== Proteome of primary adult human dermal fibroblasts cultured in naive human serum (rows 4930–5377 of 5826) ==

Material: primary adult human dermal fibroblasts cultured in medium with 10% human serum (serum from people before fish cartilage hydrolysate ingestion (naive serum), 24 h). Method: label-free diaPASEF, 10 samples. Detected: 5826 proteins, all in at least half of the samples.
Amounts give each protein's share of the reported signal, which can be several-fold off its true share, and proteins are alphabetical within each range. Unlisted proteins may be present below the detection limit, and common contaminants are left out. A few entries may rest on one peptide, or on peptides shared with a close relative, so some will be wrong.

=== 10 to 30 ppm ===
symbol,protein name
AHCTF1,Protein ELYS
ARHGDIB,Rho GDP-dissociation inhibitor 2
ATXN3,Ataxin-3
C2orf49,Ashwin
C6orf132,Uncharacterized protein C6orf132
CAMSAP1,Calmodulin-regulated spectrin-associated protein 1
CCPG1,Cell cycle progression protein 1
CDC23,Cell division cycle protein 23 homolog
CENPE,Centromere-associated protein E
CEP131,Centrosomal protein of 131 kDa
CHST14,Carbohydrate sulfotransferase 14
CIC,Protein capicua homolog
COX15,Heme A synthase COX15
CREB3L1,Cyclic AMP-responsive element-binding protein 3-like protein 1
DCAF1,DDB1- and CUL4-associated factor 1
DESI2,Deubiquitinase DESI2
DHPS,Deoxyhypusine synthase
EED,Polycomb protein EED
GTF3C4,General transcription factor 3C polypeptide 4
HAS2,Hyaluronan synthase 2
HERC1,Probable E3 ubiquitin-protein ligase HERC1
INTS12,Integrator complex subunit 12
IQGAP2,Ras GTPase-activating-like protein IQGAP2
LARP7,La-related protein 7
MBLAC2,Acyl-coenzyme A thioesterase MBLAC2
MRPS6,Small ribosomal subunit protein bS6m
POU2F1,"POU domain, class 2, transcription factor 1"
PRORP,Mitochondrial ribonuclease P catalytic subunit
RELN,Reelin
RINT1,RAD50-interacting protein 1
ROBO2,Roundabout homolog 2
SAMD1,Sterile alpha motif domain-containing protein 1
SBNO1,Protein strawberry notch homolog 1
SDAD1,Protein SDA1 homolog
SERF2,Small EDRK-rich factor 2
SMARCD3,SWI/SNF-related matrix-associated actin-dependent regulator of chromatin subfamily D member 3
SNX15,Sorting nexin-15
SPIN1,Spindlin-1
STON1,Stonin-1
SYNE2,Nesprin-2
TMEM222,Transmembrane protein 222
TPRN,Taperin
TRAPPC1,Trafficking protein particle complex subunit 1
TRIM11,E3 ubiquitin-protein ligase TRIM11
TTC4,Tetratricopeptide repeat protein 4
TTI2,TELO2-interacting protein 2
TTPAL,Alpha-tocopherol transfer protein-like
WDR41,WD repeat-containing protein 41
YEATS4,YEATS domain-containing protein 4
ZCCHC9,Zinc finger CCHC domain-containing protein 9
ZNF444,Zinc finger protein 444
ZNF787,Zinc finger protein 787

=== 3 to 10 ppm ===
gene,name
AASS,"Alpha-aminoadipic semialdehyde synthase, mitochondrial"
ABLIM3,Actin-binding LIM protein 3
ACADS,"Short-chain specific acyl-CoA dehydrogenase, mitochondrial"
ACTR5,Actin-related protein 5
ADCY9,Adenylate cyclase type 9
AFG2B,ATPase family gene 2 protein homolog B
AGO3,Protein argonaute-3
AIRIM,AFG2-interacting ribosome maturation factor
AKAP11,A-kinase anchor protein 11
AKAP13,A-kinase anchor protein 13
AKT1,RAC-alpha serine/threonine-protein kinase
AKT2,RAC-beta serine/threonine-protein kinase
ALDH3B1,Aldehyde dehydrogenase family 3 member B1
ALG3,"Dol-P-Man:Man(5)GlcNAc(2)-PP-Dol alpha-1,3-mannosyltransferase"
ALKBH3,Alpha-ketoglutarate-dependent dioxygenase alkB homolog 3
ALPK2,Alpha-protein kinase 2
ANAPC4,Anaphase-promoting complex subunit 4
ANGPT1,Angiopoietin-1
ANKIB1,Ankyrin repeat and IBR domain-containing protein 1
AP4E1,AP-4 complex subunit epsilon-1
ARFRP1,ADP-ribosylation factor-related protein 1
ARHGEF11,Rho guanine nucleotide exchange factor 11
ARID4B,AT-rich interactive domain-containing protein 4B
ATF6B,Cyclic AMP-dependent transcription factor ATF-6 beta
ATL1,Atlastin-1
ATP6V0A2,V-type proton ATPase 116 kDa subunit a 2
ATP6V1E1,V-type proton ATPase subunit E 1
ATP7A,Copper-transporting ATPase 1
ATP8B2,Phospholipid-transporting ATPase ID
AURKA,Aurora kinase A
AVEN,Cell death regulator Aven
AZI2,5-azacytidine-induced protein 2
B3GNT9,"UDP-GlcNAc:betaGal beta-1,3-N-acetylglucosaminyltransferase 9"
BANP,Protein BANP
BBS1,BBSome complex member BBS1
BCL2L2,Bcl-2-like protein 2
BGN,Biglycan
BNIP3,BCL2/adenovirus E1B 19 kDa protein-interacting protein 3
BNIP3L,BCL2/adenovirus E1B 19 kDa protein-interacting protein 3-like
BOD1L1,Biorientation of chromosomes in cell division protein 1-like 1
BRCC3,Lys-63-specific deubiquitinase BRCC36
BSDC1,BSD domain-containing protein 1
BST1,ADP-ribosyl cyclase/cyclic ADP-ribose hydrolase 2
C1QTNF3,Complement C1q tumor necrosis factor-related protein 3
C2CD5,C2 domain-containing protein 5
CALHM5,Calcium homeostasis modulator protein 5
CARD19,Caspase recruitment domain-containing protein 19
CARMIL1,F-actin-uncapping protein LRRC16A
CASC3,Protein CASC3
CCDC61,Centrosomal protein CCDC61
CDCA8,Borealin
CDK16,Cyclin-dependent kinase 16
CDK17,Cyclin-dependent kinase 17
CDK5RAP2,CDK5 regulatory subunit-associated protein 2
CDKL5/PRKD3/CDKL1/…,Cyclin-dependent kinase-like 5
CDYL,Chromodomain Y-like protein
CEBPZ,CCAAT/enhancer-binding protein zeta
CEP135,Centrosomal protein of 135 kDa
CHCHD6,MICOS complex subunit MIC25
COA7,Cytochrome c oxidase assembly factor 7
COG3,Conserved oligomeric Golgi complex subunit 3
COIL,Coilin
COQ9,"Ubiquinone biosynthesis protein COQ9, mitochondrial"
COX16,"Cytochrome c oxidase assembly protein COX16 homolog, mitochondrial"
COX6C,Cytochrome c oxidase subunit 6C
CPB2,Carboxypeptidase B2
CPN1,Carboxypeptidase N catalytic chain
CPTP,Ceramide-1-phosphate transfer protein
CRIM1,Cysteine-rich motor neuron 1 protein
CROT,Peroxisomal carnitine O-octanoyltransferase
CTCF,Transcriptional repressor CTCF
CTDSP2,Carboxy-terminal domain RNA polymerase II polypeptide A small phosphatase 2
CTSL,Procathepsin L
CUL7,Cullin-7
CUSTOS,Protein CUSTOS
CWF19L1,CWF19-like protein 1
CXorf38,Uncharacterized protein CXorf38
CYTH3,Cytohesin-3
DBT,"Lipoamide acyltransferase component of branched-chain alpha-keto acid dehydrogenase complex, mitochondrial"
DCHS1,Protocadherin-16
DCN,Decorin
DCP1B,mRNA-decapping enzyme 1B
DDHD1,Phospholipase DDHD1
DDX41,Probable ATP-dependent RNA helicase DDX41
DDX47,Probable ATP-dependent RNA helicase DDX47
DDX60L,Probable ATP-dependent RNA helicase DDX60-like
DENND4C,DENN domain-containing protein 4C
DHX57,Putative ATP-dependent RNA helicase DHX57
DOK1,Docking protein 1
DSE,Dermatan-sulfate epimerase
DUS2,tRNA-dihydrouridine(20) synthase [NAD(P)+]-like
DUS3L,tRNA-dihydrouridine(47) synthase [NAD(P)(+)]-like
DUSP12,Dual specificity protein phosphatase 12
EARS2,"Nondiscriminating glutamyl-tRNA synthetase EARS2, mitochondrial"
EFS,Embryonal Fyn-associated substrate
ELL,RNA polymerase II elongation factor ELL
ELP2,Elongator complex protein 2
EMC8,ER membrane protein complex subunit 8
EOGT,EGF domain-specific O-linked N-acetylglucosamine transferase
EPHB4,Ephrin type-B receptor 4
ERMP1,Endoplasmic reticulum metallopeptidase 1
ESS2,Splicing factor ESS-2 homolog
ETNK1,Ethanolamine kinase 1
EVI5,Ecotropic viral integration site 5 protein homolog
EVI5L,EVI5-like protein
EXOG,"Nuclease EXOG, mitochondrial"
FADD,FAS-associated death domain protein
FAM120C,Constitutive coactivator of PPAR-gamma-like protein 2
FAM168B,Myelin-associated neurite-outgrowth inhibitor
FAM180A,Protein FAM180A
FAM83G,Protein FAM83G
FAM83H,Protein FAM83H
FARS2,"Phenylalanine--tRNA ligase, mitochondrial"
FASTKD2,"FAST kinase domain-containing protein 2, mitochondrial"
FAT4,Protocadherin Fat 4
FBXO38,F-box only protein 38
FBXO9,F-box only protein 9
FCN3,Ficolin-3
FGL2,Fibroleukin
FMNL2,Formin-like protein 2
FPGT,Fucose-1-phosphate guanylyltransferase
FXYD5,FXYD domain-containing ion transport regulator 5
FZD2,Frizzled-2
GABPB1,GA-binding protein subunit beta-1
GALNT10,Polypeptide N-acetylgalactosaminyltransferase 10
GATAD2B,Transcriptional repressor p66-beta
GFER,FAD-linked sulfhydryl oxidase ALR
GGA3,ADP-ribosylation factor-binding protein GGA3
GGPS1,Geranylgeranyl pyrophosphate synthase
GINS4,DNA replication complex GINS protein SLD5
GLMN,Glomulin
GLYR1,Cytokine-like nuclear factor N-PAC
GMDS,"GDP-mannose 4,6 dehydratase"
GNB4,Guanine nucleotide-binding protein subunit beta-4
GNPDA2,Glucosamine-6-phosphate deaminase 2
GNPTAB,N-acetylglucosamine-1-phosphotransferase subunits alpha/beta
GPCPD1,Glycerophosphocholine phosphodiesterase GPCPD1
GPN2,GPN-loop GTPase 2
GPT2,Alanine aminotransferase 2
GTF2E2,Transcription initiation factor IIE subunit beta
GTF2H2/GTF2H2C,General transcription factor IIH subunit 2
GTF2H4,General transcription factor IIH subunit 4
GULP1,PTB domain-containing engulfment adapter protein 1
HABP4,Intracellular hyaluronan-binding protein 4
HACD2,Very-long-chain (3R)-3-hydroxyacyl-CoA dehydratase 2
HDAC3,Histone deacetylase 3
HEATR5A,HEAT repeat-containing protein 5A
HELZ2,3'-5' exoribonuclease HELZ2
HEXIM1,Protein HEXIM1
HGFAC,Hepatocyte growth factor activator serine protease
HLA-H,"Putative HLA class I histocompatibility antigen, alpha chain H"
HPS5,BLOC-2 complex member HPS5
ICMT,Protein-S-isoprenylcysteine O-methyltransferase
IFT74,Intraflagellar transport protein 74 homolog
INO80E,INO80 complex subunit E
INPP4A,Inositol polyphosphate-4-phosphatase type I A
INPP4B,Inositol polyphosphate 4-phosphatase type II
INTS1,Integrator complex subunit 1
IRAK4,Interleukin-1 receptor-associated kinase 4
ISOC1,Isochorismatase domain-containing protein 1
ITM2B,Integral membrane protein 2B
ITPR2,"Inositol 1,4,5-trisphosphate-gated calcium channel ITPR2"
JAM3,Junctional adhesion molecule C
JCAD,Junctional cadherin 5-associated protein
KANK1,KN motif and ankyrin repeat domain-containing protein 1
KATNA1,Katanin p60 ATPase-containing subunit A1
KCMF1,E3 ubiquitin-protein ligase KCMF1
KIFAP3,Kinesin-associated protein 3
KLHL11,Kelch-like protein 11
KLHL20,Kelch-like protein 20
KNL1,Outer kinetochore KNL1 complex subunit KNL1
KTI12,Protein KTI12 homolog
L3HYPDH,Trans-3-hydroxy-L-proline dehydratase
LATS1,Serine/threonine-protein kinase LATS1
LCAT,Phosphatidylcholine-sterol acyltransferase
LDB1,LIM domain-binding protein 1
LYPLA2,Acyl-protein thioesterase 2
LYRM2,LYR motif-containing protein 2
MBOAT2,Membrane-bound glycerophospholipid O-acyltransferase 2
MCRIP2,MAPK regulated corepressor interacting protein 2
MECP2,Methyl-CpG-binding protein 2
MET,Hepatocyte growth factor receptor
MGME1,Mitochondrial genome maintenance exonuclease 1
MIDEAS,Mitotic deacetylase-associated SANT domain protein
MIF4GD,MIF4G domain-containing protein
MIS12,Protein MIS12 homolog
MLH1,DNA mismatch repair protein Mlh1
MPDU1,Mannose-P-dolichol utilization defect 1 protein
MRGBP,MRG/MORF4L-binding protein
MRPL17,Large ribosomal subunit protein bL17m
MRPL20,Large ribosomal subunit protein bL20m
MRPL3,Large ribosomal subunit protein uL3m
MRPL57,Large ribosomal subunit protein mL63
MRPS18A,Large ribosomal subunit protein mL66
MRPS27,Small ribosomal subunit protein mS27
MRPS30,Large ribosomal subunit protein mL65
MRPS35,Small ribosomal subunit protein mS35
MSH3,DNA mismatch repair protein Msh3
MSI2,RNA-binding protein Musashi homolog 2
MTCL2,Microtubule cross-linking factor 2
MTFR1,Mitochondrial fission regulator 1
MTIF2,"Translation initiation factor IF-2, mitochondrial"
MTMR12,Myotubularin-related protein 12
MVK,Mevalonate kinase
MYCBP2,E3 ubiquitin-protein ligase MYCBP2
N4BP1,NEDD4-binding protein 1
NAXD,ATP-dependent (S)-NAD(P)H-hydrate dehydratase
NBR1,Next to BRCA1 gene 1 protein
NCK2,Cytoplasmic protein NCK2
NCOA4,Nuclear receptor coactivator 4
NDUFAF1,"Complex I intermediate-associated protein 30, mitochondrial"
NEGR1,Neuronal growth regulator 1
NEPRO,Nucleolus and neural progenitor protein
NF1,Neurofibromin
NISCH,Nischarin
NKRF,NF-kappa-B-repressing factor
NLRP1,"NACHT, LRR and PYD domains-containing protein 1"
NME4,"Nucleoside diphosphate kinase, mitochondrial"
NME6,Nucleoside diphosphate kinase 6
NMNAT1,Nicotinamide/nicotinic acid mononucleotide adenylyltransferase 1
NOPCHAP1,NOP protein chaperone 1
NOVA1,RNA-binding protein Nova-1
NPR2,Atrial natriuretic peptide receptor 2
NRF1,Nuclear respiratory factor 1
NSMCE1,Non-structural maintenance of chromosomes element 1 homolog
NSUN6,tRNA (cytosine(72)-C(5))-methyltransferase NSUN6
NUBP2,Cytosolic Fe-S cluster assembly factor NUBP2
NUBPL,Iron-sulfur cluster transfer protein NUBPL
NUDT12,NAD-capped RNA hydrolase NUDT12
OBSCN,Obscurin
OBSL1,Obscurin-like protein 1
OPLAH,5-oxoprolinase
ORC2,Origin recognition complex subunit 2
OSBPL1A,Oxysterol-binding protein-related protein 1
OTUD7B,OTU domain-containing protein 7B
OTULIN,Ubiquitin thioesterase otulin
P4HTM,Transmembrane prolyl 4-hydroxylase
PAAT,ATPase PAAT
PANK2,"Pantothenate kinase 2, mitochondrial"
PARP9,Protein mono-ADP-ribosyltransferase PARP9
PBRM1,Protein polybromo-1
PCDHGA12,Protocadherin gamma-A12
PCF11,Pre-mRNA cleavage complex 2 protein Pcf11
PCID2,PCI domain-containing protein 2
PCLO,Protein piccolo
PEX13,Peroxisomal membrane protein PEX13
PFKFB3,"6-phosphofructo-2-kinase/fructose-2,6-bisphosphatase 3"
PGBD3,PiggyBac transposable element-derived protein 3
PHC3,Polyhomeotic-like protein 3
PHF5A,PHD finger-like domain-containing protein 5A
PHF6,PHD finger protein 6
PHLDA2,Pleckstrin homology-like domain family A member 2
PHYKPL,5-phosphohydroxy-L-lysine phospho-lyase
PIGBOS1,Protein PIGBOS1
PIK3C2A,Phosphatidylinositol 4-phosphate 3-kinase C2 domain-containing subunit alpha
PIP4K2C,Phosphatidylinositol 5-phosphate 4-kinase type-2 gamma
PIP5K1C,Phosphatidylinositol 4-phosphate 5-kinase type-1 gamma
PKMYT1,Membrane-associated tyrosine- and threonine-specific cdc2-inhibitory kinase
PLRG1,Pleiotropic regulator 1
PM20D2,Xaa-Arg dipeptidase
POLR1E,DNA-directed RNA polymerase I subunit RPA49
POLR3H,DNA-directed RNA polymerase III subunit RPC8
POMK,Protein O-mannose kinase
PPAN,Suppressor of SWI4 1 homolog
PPBP,Platelet basic protein
PRIM1,DNA primase small subunit
PRKAR2B,cAMP-dependent protein kinase type II-beta regulatory subunit
PRRC2B,Protein PRRC2B
PSD3,PH and SEC7 domain-containing protein 3
PSMB9,Proteasome subunit beta type-9
PSMD10,26S proteasome non-ATPase regulatory subunit 10
PTGFRN,Prostaglandin F2 receptor negative regulator
PTPMT1,Phosphatidylglycerophosphatase and protein-tyrosine phosphatase 1
PTPRK,Receptor-type tyrosine-protein phosphatase kappa
QSER1,Glutamine and serine-rich protein 1
RABEPK,Rab9 effector protein with kelch motifs
RAF1,RAF proto-oncogene serine/threonine-protein kinase
RALBP1,RalA-binding protein 1
RARS2,"Probable arginine--tRNA ligase, mitochondrial"
RASSF2,Ras association domain-containing protein 2
RBM24/RBM38,RNA-binding protein 24
RBM28,RNA-binding protein 28
RBSN,Rabenosyn-5
RFC1,Replication factor C subunit 1
RGMB,Repulsive guidance molecule B
RGPD8/RGPD5,RANBP2-like and GRIP domain-containing protein 8
RIC1,Guanine nucleotide exchange factor subunit RIC1
RIGI,Antiviral innate immune response receptor RIG-I
RING1,E3 ubiquitin-protein ligase RING1
RIOK1,Serine/threonine-protein kinase RIO1
RMDN2,Regulator of microtubule dynamics protein 2
RMI2,RecQ-mediated genome instability protein 2
RNASEL,2-5A-dependent ribonuclease
RPAP1,RNA polymerase II-associated protein 1
RPIA,Ribose-5-phosphate isomerase
RPP30,Ribonuclease P protein subunit p30
RPRD2,Regulation of nuclear pre-mRNA domain-containing protein 2
RPUSD2,Pseudouridylate synthase RPUSD2
RRP15,RRP15-like protein
RSRC1,Serine/Arginine-related protein 53
RTKN,Rhotekin
S100A8,Protein S100-A8
SCARA3,Scavenger receptor class A member 3
SCD5,Stearoyl-CoA desaturase 5
SCRN3,Secernin-3
SDF2L1,Stromal cell-derived factor 2-like protein 1
SDSL,Serine dehydratase-like
SEC22A,Vesicle-trafficking protein SEC22a
SEMA5A,Semaphorin-5A
SFSWAP,"Splicing factor, suppressor of white-apricot homolog"
SGPL1,Sphingosine-1-phosphate lyase 1
SIAH1,E3 ubiquitin-protein ligase SIAH1
SIRT1,NAD-dependent protein deacetylase sirtuin-1
SKA3,Spindle and kinetochore-associated protein 3
SLBP,Histone RNA hairpin-binding protein
SLC12A9,Solute carrier family 12 member 9
SLC20A2,Sodium-dependent phosphate transporter 2
SLC30A5,Proton-coupled zinc antiporter SLC30A5
SLC8A1,Sodium/calcium exchanger 1
SMG6,Telomerase-binding protein EST1A
SOAT1,Sterol O-acyltransferase 1
SOD3,Extracellular superoxide dismutase [Cu-Zn]
SP1,Transcription factor Sp1
SPATA20,Spermatogenesis-associated protein 20
SS18,Protein SSXT
STX1B,Syntaxin-1B
STXBP4,Syntaxin-binding protein 4
SYVN1,E3 ubiquitin-protein ligase synoviolin
TAF5,Transcription initiation factor TFIID subunit 5
TANC2,Protein TANC2
TAOK2,Serine/threonine-protein kinase TAO2
TAPT1,Transmembrane anterior posterior transformation protein 1 homolog
TASOR,Protein TASOR
TAX1BP1,Tax1-binding protein 1
TBC1D22A,TBC1 domain family member 22A
TBX15,T-box transcription factor TBX15
TCF4,Transcription factor 4
TDP2,Tyrosyl-DNA phosphodiesterase 2
TEAD1,Transcriptional enhancer factor TEF-1
TENT4B,Terminal nucleotidyltransferase 4B
TFCP2,Alpha-globin transcription factor CP2
TFIP11,Tuftelin-interacting protein 11
TFPI,Tissue factor pathway inhibitor
THBD,Thrombomodulin
THG1L,Probable tRNA(His) guanylyltransferase
TICAM1,TIR domain-containing adapter molecule 1
TIMM17A,Mitochondrial import inner membrane translocase subunit Tim17-A
TIMM8A,Mitochondrial import inner membrane translocase subunit Tim8 A
TMBIM6,Bax inhibitor 1
TMEM181,Transmembrane protein 181
TMEM201,Transmembrane protein 201
TMEM237,Transmembrane protein 237
TMEM259,Membralin
TNRC6B,Trinucleotide repeat-containing gene 6B protein
TNS2,Tensin-2
TOMM40,Mitochondrial import receptor subunit TOM40 homolog
TPRKB,EKC/KEOPS complex subunit TPRKB
TRAF7,E3 ubiquitin-protein ligase TRAF7
TREX1,Three-prime repair exonuclease 1
TRIM24,Transcription intermediary factor 1-alpha
TRMT2A,tRNA (uracil-5-)-methyltransferase homolog A
TRMT61B,"tRNA (adenine(58)-N(1))-methyltransferase, mitochondrial"
TRMU,Mitochondrial tRNA-specific 2-thiouridylase 1
TRNAU1AP,tRNA selenocysteine 1-associated protein 1
TRRAP,Transformation/transcription domain-associated protein
TTC28,Tetratricopeptide repeat protein 28
TTC33,Tetratricopeptide repeat protein 33
TTF2,Transcription termination factor 2
TUFT1,Tuftelin
UBTD2,Ubiquitin domain-containing protein 2
UBXN8,UBX domain-containing protein 8
UCK1,Uridine-cytidine kinase 1
UPF2,Regulator of nonsense transcripts 2
UPF3B,Regulator of nonsense transcripts 3B
UQCC1,Ubiquinol-cytochrome c reductase complex assembly factor 1
USP12,Ubiquitin carboxyl-terminal hydrolase 12
VAMP4,Vesicle-associated membrane protein 4
VEPH1,Ventricular zone-expressed PH domain-containing protein homolog 1
VRK1,Serine/threonine-protein kinase VRK1
WASF1,Actin-binding protein WASF1
WASHC2A,WASH complex subunit 2A
WDR45B,WD repeat domain phosphoinositide-interacting protein 3
WDR47,WD repeat-containing protein 47
WIPF1,WAS/WASL-interacting protein family member 1
WIPF2,WAS/WASL-interacting protein family member 2
WWC2,Protein WWC2
XPO6,Exportin-6
XYLT1,Xylosyltransferase 1
YIPF4,Protein YIPF4
ZC3HAV1L,Zinc finger CCCH-type antiviral protein 1-like
ZCCHC24,Zinc finger CCHC domain-containing protein 24
ZDHHC17,Palmitoyltransferase ZDHHC17
ZDHHC20,Palmitoyltransferase ZDHHC20
ZNF512,Zinc finger protein 512
ZYG11B,Protein zyg-11 homolog B
ZZEF1,Zinc finger ZZ-type and EF-hand domain-containing protein 1